== Putative homeodomain transcription factor 2 (Phtf2) in Rattus norvegicus ==

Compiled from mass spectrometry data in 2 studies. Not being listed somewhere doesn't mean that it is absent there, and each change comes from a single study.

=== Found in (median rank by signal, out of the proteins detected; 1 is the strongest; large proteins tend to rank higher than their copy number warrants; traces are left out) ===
• INS-1E cells — rank 6800 of 10000 (1 study)

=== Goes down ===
• 7-day myotubes vs undifferentiated myoblasts — membrane-enriched fraction of rat L6 myoblast cell line differentiated into myotubes — 1.6-fold (n=3)

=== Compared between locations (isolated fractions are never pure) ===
• membrane fraction vs total lysate — Rattus norvegicus INS-1E cells — 2-fold higher (n=3)